ZTL decoy interactors versus untransformed controls in leaves of the Arabidopsis thaliana gi-2 mutant

ZEITLUPE (ZTL) is a blue-light-sensing F-box E3 ligase of the plant circadian clock whose accumulation in the light depends on binding GIGANTEA (GI). A FLAG-His-tagged, ligase-dead ZTL 'decoy' was expressed in the gi-2 mutant, which lacks functional GIGANTEA, and immunoprecipitated with anti-FLAG beads from leaves collected 9 h after dawn under 12 h light/12 h dark. Untransformed gi-2 leaves put through the same pull-down serve as the control.

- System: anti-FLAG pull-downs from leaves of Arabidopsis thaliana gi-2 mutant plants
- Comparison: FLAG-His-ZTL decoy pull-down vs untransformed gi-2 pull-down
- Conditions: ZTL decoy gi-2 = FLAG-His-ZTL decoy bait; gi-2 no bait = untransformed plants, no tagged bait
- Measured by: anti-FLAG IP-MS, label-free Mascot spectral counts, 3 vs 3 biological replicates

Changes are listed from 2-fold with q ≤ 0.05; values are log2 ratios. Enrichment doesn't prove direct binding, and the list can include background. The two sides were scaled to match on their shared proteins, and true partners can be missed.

Of 1943 proteins compared, 1 was enriched.

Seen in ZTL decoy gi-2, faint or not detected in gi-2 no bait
gene	protein id	description	replicates detected
ADO1	Q94BT6	Adagio protein 1	3/3

ADO1 is another name for ZTL, so the enriched row is the bait itself. GIGANTEA is not among the enriched proteins, which is consistent with the gi-2 mutation.